# PE P-18:0_17:1

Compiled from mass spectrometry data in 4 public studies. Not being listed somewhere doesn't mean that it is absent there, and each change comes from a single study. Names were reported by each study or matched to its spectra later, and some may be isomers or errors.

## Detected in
Angus cells (Canis lupus familiaris)  1 study
Bliley cells (Canis lupus familiaris)  1 study
C2 cells (Canis lupus familiaris)  1 study
CML10C2 cells (Canis lupus familiaris)  1 study
CML6M cells (Canis lupus familiaris)  1 study
CMT12 cells (Canis lupus familiaris)  1 study
CMT27 cells (Canis lupus familiaris)  1 study
CTAC cells (Canis lupus familiaris)  1 study
Cindy-HSA cells (Canis lupus familiaris)  1 study
D17 cells (Canis lupus familiaris)  1 study
DH82 cells (Canis lupus familiaris)  1 study
Den-HSA cells (Canis lupus familiaris)  1 study
Gracie cells (Canis lupus familiaris)  1 study
HMPOS cells (Canis lupus familiaris)  1 study
Jones cells (Canis lupus familiaris)  1 study
Kinsey cells (Canis lupus familiaris)  1 study
OS24 cells (Canis lupus familiaris)  1 study
OSA8 cells (Canis lupus familiaris)  1 study
PARKS cells (Canis lupus familiaris)  1 study
SB cells (Canis lupus familiaris)  1 study
STSA-1 cells (Canis lupus familiaris)  1 study
Tyler1 cells (Canis lupus familiaris)  1 study
Tyler2 cells (Canis lupus familiaris)  1 study
Yamane cells (Canis lupus familiaris)  1 study
skeletal muscle (Danio rerio)  1 study
whole body (Haemonchus contortus)  1 study
HCT116 spheroids (Homo sapiens)  1 study
HT-29 spheroids (Homo sapiens)  1 study